## Adam10, Disintegrin and metalloproteinase domain-containing protein 10 in Mesocricetus auratus

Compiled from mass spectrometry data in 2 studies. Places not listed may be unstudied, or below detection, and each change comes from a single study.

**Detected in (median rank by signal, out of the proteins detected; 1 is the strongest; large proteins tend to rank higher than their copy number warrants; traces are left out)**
- BHK-21 cells: #730 of 7000 (1 study)
- inferior colliculus: #1800 of 5000 (1 study)

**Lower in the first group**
- 4 °C cold exposure vs 37 °C — hamster BHK-21 fibroblast cells — 1.4x (n=4)